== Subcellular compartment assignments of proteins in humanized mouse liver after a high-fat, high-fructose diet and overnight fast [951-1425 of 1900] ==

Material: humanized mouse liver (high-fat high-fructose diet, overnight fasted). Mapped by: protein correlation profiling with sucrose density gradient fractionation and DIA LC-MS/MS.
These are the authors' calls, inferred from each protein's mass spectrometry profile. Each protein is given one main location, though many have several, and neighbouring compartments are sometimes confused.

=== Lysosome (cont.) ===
gene,protein_name,note
NPC2,NPC intracellular cholesterol transporter 2,
OSTM1,Osteopetrosis-associated transmembrane protein 1,
PLA2G15,Lysosomal phospholipase A and acyltransferase,
PLBD1,Phospholipase B-like 1,
PLBD2,Putative phospholipase B-like 2,
PLD3,5'-3' exonuclease PLD3,
PPT1,Palmitoyl-protein thioesterase 1,
PRCP,Lysosomal Pro-X carboxypeptidase,
RNASET2,Ribonuclease T2,
RNF13,E3 ubiquitin-protein ligase RNF13,
RNF167,E3 ubiquitin-protein ligase RNF167,
SCPEP1,Retinoid-inducible serine carboxypeptidase,UniProt's location: secreted
SGSH,N-sulphoglucosamine sulphohydrolase,
SIAE,Sialate O-acetylesterase,
SLC35F6,Solute carrier family 35 member F6,
STK11IP,Serine/threonine-protein kinase 11-interacting protein,UniProt's location: cytoplasm
TMEM106B,Transmembrane protein 106B,
TMEM192,Transmembrane protein 192,

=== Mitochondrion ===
gene,name,note
AARS2,"Alanine--tRNA ligase, mitochondrial",
AASS,"Alpha-aminoadipic semialdehyde synthase, mitochondrial",
ABAT,"4-aminobutyrate aminotransferase, mitochondrial",
ABCB10,"ATP-binding cassette sub-family B member 10, mitochondrial",
ABCB7,"Iron-sulfur clusters transporter ABCB7, mitochondrial",
ABCB8,Mitochondrial potassium channel ATP-binding subunit,
ABHD10,"Palmitoyl-protein thioesterase ABHD10, mitochondrial",
ABHD11,sn-1-specific diacylglycerol lipase ABHD11,
ACAA2,"3-ketoacyl-CoA thiolase, mitochondrial",
ACAD8,"Isobutyryl-CoA dehydrogenase, mitochondrial",
ACAD9,"Complex I assembly factor ACAD9, mitochondrial",
ACADL,"Long-chain specific acyl-CoA dehydrogenase, mitochondrial",
ACADM,"Medium-chain specific acyl-CoA dehydrogenase, mitochondrial",
ACADS,"Short-chain specific acyl-CoA dehydrogenase, mitochondrial",
ACADSB,"Short/branched chain specific acyl-CoA dehydrogenase, mitochondrial",
ACADVL,"Very long-chain specific acyl-CoA dehydrogenase, mitochondrial",
ACAT1,"Acetyl-CoA acetyltransferase, mitochondrial",
ACO2,"Aconitate hydratase, mitochondrial",
ACOT1,Acyl-coenzyme A thioesterase 1,UniProt's location: cytoplasm and cytosol
ACOT13,Acyl-coenzyme A thioesterase 13,
ACOT2,"Acyl-coenzyme A thioesterase 2, mitochondrial",
ACSF2,"Medium-chain acyl-CoA ligase ACSF2, mitochondrial",
ACSF3,"Malonate--CoA ligase ACSF3, mitochondrial",
ACSL6,Long-chain-fatty-acid--CoA ligase 6,
ACSS3,"Acyl-CoA synthetase short-chain family member 3, mitochondrial",
AFG1L,AFG1-like ATPase,
AGK,"Acylglycerol kinase, mitochondrial",
AGPAT5,1-acyl-sn-glycerol-3-phosphate acyltransferase epsilon,
AIFM1,"Apoptosis-inducing factor 1, mitochondrial",
AK2,"Adenylate kinase 2, mitochondrial",
AK3,"GTP:AMP phosphotransferase AK3, mitochondrial",
AK4,"Adenylate kinase 4, mitochondrial",
ALAS1,"5-aminolevulinate synthase, non-specific, mitochondrial",
ALDH18A1,Delta-1-pyrroline-5-carboxylate synthase,
ALDH2,"Aldehyde dehydrogenase, mitochondrial",
ALDH4A1,"Delta-1-pyrroline-5-carboxylate dehydrogenase, mitochondrial",
ALDH5A1,"Succinate-semialdehyde dehydrogenase, mitochondrial",
ALDH6A1,"Methylmalonate-semialdehyde/malonate-semialdehyde dehydrogenase [acylating], mitochondrial",
ALDH7A1,Alpha-aminoadipic semialdehyde dehydrogenase,
ALKBH7,"Alpha-ketoglutarate-dependent dioxygenase alkB homolog 7, mitochondrial",
APOO,MICOS complex subunit MIC26,
ARMC10,Armadillo repeat-containing protein 10,
ATAD1,Outer mitochondrial transmembrane helix translocase,
ATAD3A,ATPase family AAA domain-containing protein 3A,
ATP5F1A,ATP synthase F1 subunit alpha,
ATP5F1B,"ATP synthase F(1) complex subunit beta, mitochondrial",
ATP5F1C,"ATP synthase F(1) complex subunit gamma, mitochondrial",
ATP5F1D,"ATP synthase F(1) complex subunit delta, mitochondrial",
ATP5IF1,"ATPase inhibitor, mitochondrial",
ATP5PD,"ATP synthase peripheral stalk subunit d, mitochondrial",
ATP5PF,"ATP synthase peripheral stalk subunit F6, mitochondrial",
ATPAF1,ATP synthase mitochondrial F1 complex assembly factor 1,
ATPAF2,ATP synthase mitochondrial F1 complex assembly factor 2,
AUH,"Methylglutaconyl-CoA hydratase, mitochondrial",
BCAT2,"Branched-chain-amino-acid aminotransferase, mitochondrial",
BCKDHB,"2-oxoisovalerate dehydrogenase subunit beta, mitochondrial",
BCKDK,Branched-chain alpha-ketoacid dehydrogenase kinase,
BCL2L13,Bcl-2-like protein 13,
BDH1,"D-beta-hydroxybutyrate dehydrogenase, mitochondrial",
BPHL,Serine hydrolase BPHL,
C1QBP,"Complement component 1 Q subcomponent-binding protein, mitochondrial",
C8orf82,UPF0598 protein C8orf82,
CARS2,"Probable cysteine--tRNA ligase, mitochondrial",
CBR4,3-oxoacyl-[acyl-carrier-protein] reductase,
CCDC127,Coiled-coil domain-containing protein 127,
CCDC51,Mitochondrial potassium channel,
CCDC90B,"Coiled-coil domain-containing protein 90B, mitochondrial",
CDK5RAP1,Mitochondrial tRNA methylthiotransferase CDK5RAP1,
CHCHD3,MICOS complex subunit MIC19,
CHCHD4,Mitochondrial intermembrane space import and assembly protein 40,
CHCHD6,MICOS complex subunit MIC25,
CISD1,CDGSH iron-sulfur domain-containing protein 1,
CLPB,Mitochondrial disaggregase,
CLPP,ATP-dependent Clp protease proteolytic subunit,
CLPX,"ATP-dependent clpX-like chaperone, mitochondrial",
CLYBL,"Citramalyl-CoA lyase, mitochondrial",
CMC2,COX assembly mitochondrial protein 2 homolog,
COA6,Cytochrome c oxidase assembly factor 6 homolog,
COA7,Cytochrome c oxidase assembly factor 7,
COQ10B,"Coenzyme Q-binding protein COQ10 homolog B, mitochondrial",
COQ3,"Ubiquinone biosynthesis O-methyltransferase, mitochondrial",
COQ5,"2-methoxy-6-polyprenyl-1,4-benzoquinol methylase, mitochondrial",
COQ7,"NADPH-dependent 3-demethoxyubiquinone 3-hydroxylase, mitochondrial",
COQ8A,"Atypical kinase COQ8A, mitochondrial",
COQ8B,"Atypical kinase COQ8B, mitochondrial",
COQ9,"Ubiquinone biosynthesis protein COQ9, mitochondrial",
COX15,Heme A synthase COX15,
COX18,"Cytochrome c oxidase assembly protein COX18, mitochondrial",
COX20,"Cytochrome c oxidase assembly protein COX20, mitochondrial",
COX4I1,"Cytochrome c oxidase subunit 4 isoform 1, mitochondrial",
COX5A,"Cytochrome c oxidase subunit 5A, mitochondrial",
COX5B,"Cytochrome c oxidase subunit 5B, mitochondrial",
COX6A1,"Cytochrome c oxidase subunit 6A1, mitochondrial",
COX7B,"Cytochrome c oxidase subunit 7B, mitochondrial",
CPOX,"Oxygen-dependent coproporphyrinogen-III oxidase, mitochondrial",
CPT1B,"Carnitine O-palmitoyltransferase 1, muscle isoform",
CPT2,"Carnitine O-palmitoyltransferase 2, mitochondrial",
CRAT,Carnitine O-acetyltransferase,
CRYZ,Quinone oxidoreductase,UniProt's location: cytoplasm
CS,"Citrate synthase, mitochondrial",
CYB5R1,NADH-cytochrome b5 reductase 1,UniProt's location: membrane
CYC1,"Cytochrome c1, heme protein, mitochondrial",
CYCS,Cytochrome c,
CYP27A1,"Sterol 26-hydroxylase, mitochondrial",
D2HGDH,"D-2-hydroxyglutarate dehydrogenase, mitochondrial",
DAP3,Small ribosomal subunit protein mS29,
DARS2,"Aspartate--tRNA ligase, mitochondrial",
DBT,"Lipoamide acyltransferase component of branched-chain alpha-keto acid dehydrogenase complex, mitochondrial",
DCXR,L-xylulose reductase,UniProt's location: membrane
DDX28,Probable ATP-dependent RNA helicase DDX28,
DECR1,"2,4-dienoyl-CoA reductase [(3E)-enoyl-CoA-producing], mitochondrial",
DGLUCY,"D-glutamate cyclase, mitochondrial",
DGUOK,"Deoxyguanosine kinase, mitochondrial",
DHODH,"Dihydroorotate dehydrogenase (quinone), mitochondrial",
DHRS4,Dehydrogenase/reductase SDR family member 4,UniProt's location: peroxisome and nucleus
DHTKD1,2-oxoadipate dehydrogenase complex component E1,
DIABLO,Diablo IAP-binding mitochondrial protein,
DLAT,"Dihydrolipoyllysine-residue acetyltransferase component of pyruvate dehydrogenase complex, mitochondrial",
DLD,"Dihydrolipoyl dehydrogenase, mitochondrial",
DLST,"Dihydrolipoyllysine-residue succinyltransferase component of 2-oxoglutarate dehydrogenase complex, mitochondrial",
DMAC2,Distal membrane-arm assembly complex protein 2,
DMAC2L,"ATP synthase subunit s, mitochondrial",
DMGDH,"Dimethylglycine dehydrogenase, mitochondrial",
DNAJA3,"DnaJ homolog subfamily A member 3, mitochondrial",
DNAJC11,DnaJ homolog subfamily C member 11,
DTYMK,Thymidylate kinase,
DUT,"Deoxyuridine 5'-triphosphate nucleotidohydrolase, mitochondrial",
EARS2,"Nondiscriminating glutamyl-tRNA synthetase EARS2, mitochondrial",
ECH1,"Delta(3,5)-Delta(2,4)-dienoyl-CoA isomerase, mitochondrial",
ECHDC2,"Enoyl-CoA hydratase domain-containing protein 2, mitochondrial",
ECHDC3,"Enoyl-CoA hydratase domain-containing protein 3, mitochondrial",
ECHS1,"Enoyl-CoA hydratase, mitochondrial",
ECI1,"Enoyl-CoA delta isomerase 1, mitochondrial",
ECI2,Enoyl-CoA delta isomerase 2,
ECSIT,"Evolutionarily conserved signaling intermediate in Toll pathway, mitochondrial",
ELAC2,Zinc phosphodiesterase ELAC protein 2,
ETFA,"Electron transfer flavoprotein subunit alpha, mitochondrial",
ETFB,Electron transfer flavoprotein subunit beta,
ETHE1,"Persulfide dioxygenase ETHE1, mitochondrial",
EXD2,Exonuclease 3'-5' domain-containing protein 2,
FAHD1,"Oxaloacetate tautomerase FAHD1, mitochondrial",
FAM136A,Protein FAM136A,
FAM162A,Protein FAM162A,
FAM210A,Protein FAM210A,
FARS2,"Phenylalanine--tRNA ligase, mitochondrial",
FASTKD5,"FAST kinase domain-containing protein 5, mitochondrial",
FDX1,"Adrenodoxin, mitochondrial",
FDX2,"Ferredoxin-2, mitochondrial",
FDXR,"NADPH:adrenodoxin oxidoreductase, mitochondrial",
FECH,"Ferrochelatase, mitochondrial",
FH,"Fumarate hydratase, mitochondrial",
FMC1,Protein FMC1 homolog,
FOXRED1,FAD-dependent oxidoreductase domain-containing protein 1,
FUNDC2,FUN14 domain-containing protein 2,
FXN,"Frataxin, mitochondrial",
GADD45GIP1,Large ribosomal subunit protein mL64,
GATB,"Glutamyl-tRNA(Gln) amidotransferase subunit B, mitochondrial",
GCAT,"2-amino-3-ketobutyrate coenzyme A ligase, mitochondrial",
GCDH,"Glutaryl-CoA dehydrogenase, mitochondrial",
GCSH,"Glycine cleavage system H protein, mitochondrial",
GDAP1,Ganglioside-induced differentiation-associated protein 1,
GFER,FAD-linked sulfhydryl oxidase ALR,
GFM1,"Elongation factor G, mitochondrial",
GFM2,"Ribosome-releasing factor 2, mitochondrial",
GHITM,Growth hormone-inducible transmembrane protein,
GK,Glycerol kinase,
GLRX5,"Glutaredoxin-related protein 5, mitochondrial",
GLS,"Glutaminase kidney isoform, mitochondrial",
GLUD1,"Glutamate dehydrogenase 1, mitochondrial",
GNPAT,Dihydroxyacetone phosphate acyltransferase,UniProt's location: peroxisome
GOT2,"Aspartate aminotransferase, mitochondrial",
GPAM,"Glycerol-3-phosphate acyltransferase 1, mitochondrial",
GPD2,"Glycerol-3-phosphate dehydrogenase, mitochondrial",
GPT2,Alanine aminotransferase 2,
GRPEL1,"GrpE protein homolog 1, mitochondrial",
GTPBP10,GTP-binding protein 10,UniProt's location: nucleus and nucleolus
GTPBP3,"5-taurinomethyluridine-[tRNA] synthase subunit GTPB3, mitochondrial",
GTPBP6,Putative GTP-binding protein 6,
GUF1,"Translation factor GUF1, mitochondrial",
GUK1,Guanylate kinase,
HADH,"Hydroxyacyl-coenzyme A dehydrogenase, mitochondrial",
HADHA,enoyl-CoA hydratase,
HADHB,"Trifunctional enzyme subunit beta, mitochondrial",
HARS2,"Histidine--tRNA ligase, mitochondrial",
HAX1,HCLS1-associated protein X-1,
HCCS,Holocytochrome c-type synthase,
HDHD3,Haloacid dehalogenase-like hydrolase domain-containing protein 3,
HDHD5,Haloacid dehalogenase-like hydrolase domain-containing 5,
HIBADH,"3-hydroxyisobutyrate dehydrogenase, mitochondrial",
HIBCH,"3-hydroxyisobutyryl-CoA hydrolase, mitochondrial",
HINT2,Adenosine 5'-monophosphoramidase HINT2,
HK1,Hexokinase-1,
HMGCL,"Hydroxymethylglutaryl-CoA lyase, mitochondrial",
HSCB,Iron-sulfur cluster co-chaperone protein HscB,
HSD17B10,3-hydroxyacyl-CoA dehydrogenase type-2,
HSD17B8,(3R)-3-hydroxyacyl-CoA dehydrogenase,
HSDL1,Inactive hydroxysteroid dehydrogenase-like protein 1,
HSDL2,Hydroxysteroid dehydrogenase-like protein 2,
HSPA9,"Stress-70 protein, mitochondrial",
HSPD1,"60 kDa heat shock protein, mitochondrial",
HSPE1,"10 kDa heat shock protein, mitochondrial",
HTRA2,"Serine protease HTRA2, mitochondrial",
IARS2,"Isoleucine--tRNA ligase, mitochondrial",
IBA57,"Iron-sulfur cluster assembly factor IBA57, mitochondrial",
IDH2,"Isocitrate dehydrogenase [NADP], mitochondrial",
IDH3B,"Isocitrate dehydrogenase [NAD] subunit beta, mitochondrial",
IDH3G,"Isocitrate dehydrogenase [NAD] subunit gamma, mitochondrial",
IMMT,MICOS complex subunit MIC60,
ISCA2,"Iron-sulfur cluster assembly 2 homolog, mitochondrial",
ISCU,Iron-sulfur cluster assembly enzyme ISCU,
IVD,"Isovaleryl-CoA dehydrogenase, mitochondrial",
KGD4,Alpha-ketoglutarate dehydrogenase component 4,
L2HGDH,"L-2-hydroxyglutarate dehydrogenase, mitochondrial",
LACTB,"Serine beta-lactamase-like protein LACTB, mitochondrial",
LARS2,"Leucine--tRNA ligase, mitochondrial",
LDHD,"Probable D-lactate dehydrogenase, mitochondrial",
LETM1,Mitochondrial proton/calcium exchanger protein,
LETMD1,LETM1 domain-containing protein 1,
LIAS,"Lipoyl synthase, mitochondrial",
LONP1,"Lon protease homolog, mitochondrial",
LRPPRC,"Leucine-rich PPR motif-containing protein, mitochondrial",
LYRM4,LYR motif-containing protein 4,
LYRM7,Complex III assembly factor LYRM7,
MACROD1,ADP-ribose glycohydrolase MACROD1,UniProt's location: nucleus
MAIP1,"m-AAA protease-interacting protein 1, mitochondrial",
MAOA,Amine oxidase [flavin-containing] A,
MAOB,Amine oxidase [flavin-containing] B,
MARCHF5,E3 ubiquitin-protein ligase MARCHF5,
MARS2,"Methionine--tRNA ligase, mitochondrial",
MAVS,Mitochondrial antiviral-signaling protein,
MCAT,"Malonyl-CoA-acyl carrier protein transacylase, mitochondrial",
MCCC1,"Methylcrotonoyl-CoA carboxylase subunit alpha, mitochondrial",
MCCC2,"Methylcrotonoyl-CoA carboxylase beta chain, mitochondrial",
MCU,"Calcium uniporter protein, mitochondrial",
MCUR1,Mitochondrial calcium uniporter regulator 1,
MDH2,"Malate dehydrogenase, mitochondrial",
ME2,"NAD-dependent malic enzyme, mitochondrial",
MECR,"Enoyl-[acyl-carrier-protein] reductase, mitochondrial",
MFF,Mitochondrial fission factor,
MFN1,Mitofusin-1,
MFN2,Mitofusin-2,
MGST3,"Glutathione S-transferase 3, mitochondrial",
MICOS13,MICOS complex subunit MIC13,
MICU1,"Calcium uptake protein 1, mitochondrial",
MICU3,"Calcium uptake protein 3, mitochondrial",
MIEF1,Mitochondrial dynamics protein MIEF1,
MIPEP,Mitochondrial intermediate peptidase,
MIX23,Protein MIX23,
MLYCD,"Malonyl-CoA decarboxylase, mitochondrial",
MMAA,"Methylmalonic aciduria type A protein, mitochondrial",
MMAB,Corrinoid adenosyltransferase MMAB,
MMUT,"Methylmalonyl-CoA mutase, mitochondrial",
MPC2,Mitochondrial pyruvate carrier 2,
MPST,3-mercaptopyruvate sulfurtransferase,
MPV17,Mitochondrial inner membrane protein Mpv17,
MRM2,"rRNA methyltransferase 2, mitochondrial",
MRM3,"rRNA methyltransferase 3, mitochondrial",
MRPL1,Large ribosomal subunit protein uL1m,
MRPL10,Large ribosomal subunit protein uL10m,
MRPL13,Large ribosomal subunit protein uL13m,
MRPL15,Large ribosomal subunit protein uL15m,
MRPL16,Large ribosomal subunit protein uL16m,
MRPL17,Large ribosomal subunit protein bL17m,
MRPL18,Large ribosomal subunit protein uL18m,
MRPL19,Large ribosomal subunit protein bL19m,
MRPL2,Large ribosomal subunit protein uL2m,
MRPL22,Large ribosomal subunit protein uL22m,
MRPL23,Large ribosomal subunit protein uL23m,
MRPL24,Large ribosomal subunit protein uL24m,
MRPL27,Large ribosomal subunit protein bL27m,
MRPL28,Large ribosomal subunit protein bL28m,
MRPL3,Large ribosomal subunit protein uL3m,
MRPL30,Large ribosomal subunit protein uL30m,
MRPL32,Large ribosomal subunit protein bL32m,
MRPL37,Large ribosomal subunit protein mL37,
MRPL38,Large ribosomal subunit protein mL38,
MRPL39,Large ribosomal subunit protein mL39,
MRPL4,Large ribosomal subunit protein uL4m,
MRPL40,Large ribosomal subunit protein mL40,
MRPL41,Large ribosomal subunit protein mL41,
MRPL42,Large ribosomal subunit protein mL42,
MRPL43,Large ribosomal subunit protein mL43,
MRPL44,Large ribosomal subunit protein mL44,
MRPL46,Large ribosomal subunit protein mL46,
MRPL47,Large ribosomal subunit protein uL29m,
MRPL48,Large ribosomal subunit protein mL48,
MRPL49,Large ribosomal subunit protein mL49,
MRPL50,Large ribosomal subunit protein mL50,
MRPL51,Large ribosomal subunit protein mL51,
MRPL53,Large ribosomal subunit protein mL53,
MRPL54,Large ribosomal subunit protein mL54,
MRPL55,Large ribosomal subunit protein mL55,
MRPL58,Large ribosomal subunit protein mL62,
MRPL9,Large ribosomal subunit protein bL9m,
MRPS10,Small ribosomal subunit protein uS10m,
MRPS11,Small ribosomal subunit protein uS11m,
MRPS12,Small ribosomal subunit protein uS12m,
MRPS14,Small ribosomal subunit protein uS14m,
MRPS15,Small ribosomal subunit protein uS15m,
MRPS18A,Large ribosomal subunit protein mL66,
MRPS18C,Small ribosomal subunit protein bS18m,
MRPS21,Small ribosomal subunit protein bS21m,
MRPS24,Small ribosomal subunit protein uS3m,
MRPS25,Small ribosomal subunit protein mS25,
MRPS26,Small ribosomal subunit protein mS26,
MRPS27,Small ribosomal subunit protein mS27,
MRPS30,Large ribosomal subunit protein mL65,
MRPS31,Small ribosomal subunit protein mS31,
MRPS33,Small ribosomal subunit protein mS33,
MRPS34,Small ribosomal subunit protein mS34,
MRPS35,Small ribosomal subunit protein mS35,
MRPS5,Small ribosomal subunit protein uS5m,
MRPS6,Small ribosomal subunit protein bS6m,
MRPS7,Small ribosomal subunit protein uS7m,
MRPS9,Small ribosomal subunit protein uS9m,
MT-CO1,Cytochrome c oxidase subunit 1,
MT-CO2,Cytochrome c oxidase subunit 2,
MT-CO3,Cytochrome c oxidase subunit 3,
MT-CYB,Cytochrome b,
MT-ND5,NADH-ubiquinone oxidoreductase chain 5,
MTARC1,Mitochondrial amidoxime-reducing component 1,
MTARC2,Mitochondrial amidoxime reducing component 2,
MTCH1,Mitochondrial carrier homolog 1,
MTFR1,Mitochondrial fission regulator 1,
MTG1,Mitochondrial ribosome-associated GTPase 1,
MTHFD1L,"Monofunctional C1-tetrahydrofolate synthase, mitochondrial",
MTIF3,"Translation initiation factor IF-3, mitochondrial",
MTRES1,Mitochondrial transcription rescue factor 1,
MTX1,Metaxin-1,
MTX2,Metaxin-2,
MTX3,Metaxin-3,
NARS2,Asparaginyl-tRNA synthetase,
NDUFA10,"NADH dehydrogenase [ubiquinone] 1 alpha subcomplex subunit 10, mitochondrial",
NDUFA12,NADH dehydrogenase [ubiquinone] 1 alpha subcomplex subunit 12,
NDUFA13,NADH dehydrogenase [ubiquinone] 1 alpha subcomplex subunit 13,
NDUFA2,NADH dehydrogenase [ubiquinone] 1 alpha subcomplex subunit 2,
NDUFA5,NADH dehydrogenase [ubiquinone] 1 alpha subcomplex subunit 5,
NDUFA6,NADH dehydrogenase [ubiquinone] 1 alpha subcomplex subunit 6,
NDUFA7,NADH dehydrogenase [ubiquinone] 1 alpha subcomplex subunit 7,
NDUFA8,NADH dehydrogenase [ubiquinone] 1 alpha subcomplex subunit 8,
NDUFA9,"NADH dehydrogenase [ubiquinone] 1 alpha subcomplex subunit 9, mitochondrial",
NDUFAF2,NADH dehydrogenase [ubiquinone] 1 alpha subcomplex assembly factor 2,
NDUFAF3,NADH dehydrogenase [ubiquinone] 1 alpha subcomplex assembly factor 3,
NDUFAF4,NADH dehydrogenase [ubiquinone] 1 alpha subcomplex assembly factor 4,
NDUFAF5,"Arginine-hydroxylase NDUFAF5, mitochondrial",
NDUFAF6,"NADH dehydrogenase (ubiquinone) complex I, assembly factor 6",
NDUFAF7,"Protein arginine methyltransferase NDUFAF7, mitochondrial",
NDUFB10,NADH dehydrogenase [ubiquinone] 1 beta subcomplex subunit 10,
NDUFB11,"NADH dehydrogenase [ubiquinone] 1 beta subcomplex subunit 11, mitochondrial",
NDUFB2,"NADH dehydrogenase [ubiquinone] 1 beta subcomplex subunit 2, mitochondrial",
NDUFB3,NADH dehydrogenase [ubiquinone] 1 beta subcomplex subunit 3,
NDUFB6,NADH dehydrogenase [ubiquinone] 1 beta subcomplex subunit 6,
NDUFB7,NADH dehydrogenase [ubiquinone] 1 beta subcomplex subunit 7,
NDUFB8,"NADH dehydrogenase [ubiquinone] 1 beta subcomplex subunit 8, mitochondrial",
NDUFS1,"NADH-ubiquinone oxidoreductase 75 kDa subunit, mitochondrial",
NDUFS2,"NADH dehydrogenase [ubiquinone] iron-sulfur protein 2, mitochondrial",
NDUFS4,"NADH dehydrogenase [ubiquinone] iron-sulfur protein 4, mitochondrial",
NDUFS5,NADH dehydrogenase [ubiquinone] iron-sulfur protein 5,
NDUFS6,"NADH dehydrogenase [ubiquinone] iron-sulfur protein 6, mitochondrial",
NDUFS7,"NADH dehydrogenase [ubiquinone] iron-sulfur protein 7, mitochondrial",
NDUFS8,"NADH dehydrogenase [ubiquinone] iron-sulfur protein 8, mitochondrial",
NDUFV1,"NADH dehydrogenase [ubiquinone] flavoprotein 1, mitochondrial",
NDUFV2,"NADH dehydrogenase [ubiquinone] flavoprotein 2, mitochondrial",
NDUFV3,"NADH dehydrogenase [ubiquinone] flavoprotein 3, mitochondrial",
NFU1,"NFU1 iron-sulfur cluster scaffold homolog, mitochondrial",
NIPSNAP1,Protein NipSnap homolog 1,
NIPSNAP2,Protein NipSnap homolog 2,
NIPSNAP3A,Protein NipSnap homolog 3A,UniProt's location: cytoplasm and cytosol
NLN,"Neurolysin, mitochondrial",
NLRX1,NLR family member X1,
NME6,Nucleoside diphosphate kinase 6,
NNT,"NAD(P) transhydrogenase, mitochondrial",
NOA1,Nitric oxide-associated protein 1,
NSUN4,5-cytosine rRNA methyltransferase NSUN4,
NT5C3A,Cytosolic 5'-nucleotidase 3A,UniProt's location: cytoplasm and endoplasmic reticulum
NT5DC2,5'-nucleotidase domain-containing protein 2,UniProt's location: cytoplasm
NT5DC3,5'-nucleotidase domain-containing protein 3,
NUDT19,Acyl-coenzyme A diphosphatase NUDT19,UniProt's location: peroxisome
NUDT6,Nucleoside diphosphate-linked moiety X motif 6,
NUDT8,Mitochondrial coenzyme A diphosphatase NUDT8,
OAT,"Ornithine aminotransferase, mitochondrial",
OCIAD2,OCIA domain-containing protein 2,
OGDH,2-oxoglutarate dehydrogenase complex component E1,
OMA1,"Metalloendopeptidase OMA1, mitochondrial",
OPA1,"Dynamin-like GTPase OPA1, mitochondrial",
OSGEPL1,"tRNA N6-adenosine threonylcarbamoyltransferase, mitochondrial",
OXA1L,Mitochondrial inner membrane protein OXA1L,
OXLD1,Oxidoreductase-like domain-containing protein 1,
OXNAD1,Oxidoreductase NAD-binding domain-containing protein 1,
OXSM,"3-oxoacyl-[acyl-carrier-protein] synthase, mitochondrial",
PARL,"Presenilin-associated rhomboid-like protein, mitochondrial",
PARS2,"Probable proline--tRNA ligase, mitochondrial",
PC,"Pyruvate carboxylase, mitochondrial",
PCCA,"Propionyl-CoA carboxylase alpha chain, mitochondrial",
PCCB,"Propionyl-CoA carboxylase beta chain, mitochondrial",
PCK2,phosphoenolpyruvate carboxykinase (GTP),
PDE12,"2',5'-phosphodiesterase 12",
PDHA1,"Pyruvate dehydrogenase E1 component subunit alpha, somatic form, mitochondrial",
PDHB,"Pyruvate dehydrogenase E1 component subunit beta, mitochondrial",
PDHX,"Pyruvate dehydrogenase protein X component, mitochondrial",
PDK1,"[Pyruvate dehydrogenase (acetyl-transferring)] kinase isozyme 1, mitochondrial",
PDK2,"[Pyruvate dehydrogenase (acetyl-transferring)] kinase isozyme 2, mitochondrial",
PDK4,"[Pyruvate dehydrogenase (acetyl-transferring)] kinase isozyme 4, mitochondrial",
PDP1,"[Pyruvate dehydrogenase [acetyl-transferring]]-phosphatase 1, mitochondrial",
PDSS2,All trans-polyprenyl-diphosphate synthase PDSS2,
PECR,Peroxisomal trans-2-enoyl-CoA reductase,UniProt's location: peroxisome
PGAM5,"Serine/threonine-protein phosphatase PGAM5, mitochondrial",
PGS1,"CDP-diacylglycerol--glycerol-3-phosphate 3-phosphatidyltransferase, mitochondrial",
PHB1,Prohibitin 1,
PHB2,Prohibitin-2,
PISD,"Phosphatidylserine decarboxylase proenzyme, mitochondrial",
PITRM1,"Presequence protease, mitochondrial",
PMPCA,Mitochondrial-processing peptidase subunit alpha,
PMPCB,Mitochondrial-processing peptidase subunit beta,
PNKD,Probable thioesterase PNKD,
PNPLA4,Patatin-like phospholipase domain-containing protein 4,
PNPT1,"Polyribonucleotide nucleotidyltransferase 1, mitochondrial",
POLG,DNA polymerase subunit gamma-1,
POLG2,DNA polymerase subunit gamma-2,
POLRMT,"DNA-directed RNA polymerase, mitochondrial",
PPA2,Inorganic pyrophosphatase 2,
PPIF,"Peptidyl-prolyl cis-trans isomerase F, mitochondrial",
PPTC7,Protein phosphatase PTC7 homolog,
PRDX3,"Thioredoxin-dependent peroxide reductase, mitochondrial",
PRODH,"Proline dehydrogenase 1, mitochondrial",
PRORP,Mitochondrial ribonuclease P catalytic subunit,
PTCD3,Small ribosomal subunit protein mS39,
PTGES2,Prostaglandin E synthase 2,UniProt's location: Golgi and cytoplasm
PTGR3,Prostaglandin reductase 3,UniProt's location: peroxisome
PTRH1,Peptidyl-tRNA hydrolase,
PUS1,Pseudouridylate synthase 1 homolog,
QRSL1,"Glutamyl-tRNA(Gln) amidotransferase subunit A, mitochondrial",
RARS2,"Probable arginine--tRNA ligase, mitochondrial",
RCC1L,RCC1-like G exchanging factor-like protein,
RDH13,Retinol dehydrogenase 13,
REXO2,"Oligoribonuclease, mitochondrial",
RHOT1,Mitochondrial Rho GTPase 1,
RHOT2,Mitochondrial Rho GTPase 2,
RMDN1,Regulator of microtubule dynamics protein 1,UniProt's location: cytoplasm and cytoskeleton
RMDN2,Regulator of microtubule dynamics protein 2,UniProt's location: membrane and cytoplasm
RMDN3,Regulator of microtubule dynamics protein 3,
RMND1,Required for meiotic nuclear division protein 1 homolog,
RPUSD3,Mitochondrial mRNA pseudouridine synthase RPUSD3,
RPUSD4,"Pseudouridylate synthase RPUSD4, mitochondrial",
RTN4IP1,"NAD(P)H oxidoreductase RTN4IP1, mitochondrial",
SCO1,"Protein SCO1 homolog, mitochondrial",
SCO2,"Protein SCO2 homolog, mitochondrial",
SDHA,"Succinate dehydrogenase [ubiquinone] flavoprotein subunit, mitochondrial",
SDHAF1,"Succinate dehydrogenase assembly factor 1, mitochondrial",
SDHAF2,"Succinate dehydrogenase assembly factor 2, mitochondrial",
SDHB,"Succinate dehydrogenase [ubiquinone] iron-sulfur subunit, mitochondrial",
SERAC1,Protein SERAC1,
SFXN1,Sideroflexin-1,
SFXN4,Sideroflexin-4,
SFXN5,Sideroflexin-5,
SHMT2,"Serine hydroxymethyltransferase, mitochondrial",
SIRT3,"NAD-dependent protein deacetylase sirtuin-3, mitochondrial",